# LOC107911700 (Proteasome subunit alpha type), Gossypium hirsutum

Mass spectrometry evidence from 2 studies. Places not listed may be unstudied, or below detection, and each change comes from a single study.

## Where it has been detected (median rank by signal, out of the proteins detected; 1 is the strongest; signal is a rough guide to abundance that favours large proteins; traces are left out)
- pollen, uninucleate microspore stage	#19 of 4400 (1 study)
- pollen, tetrad stage	#27 of 4400 (1 study)
- anther	#40 of 3100 (1 study)
- pollen, binucleate microspore stage	#53 of 4500 (1 study)
- leaf	#85 of 3000 (1 study)
- mature pollen	#240 of 4400 (1 study)
- pollen	#490 of 810 (1 study)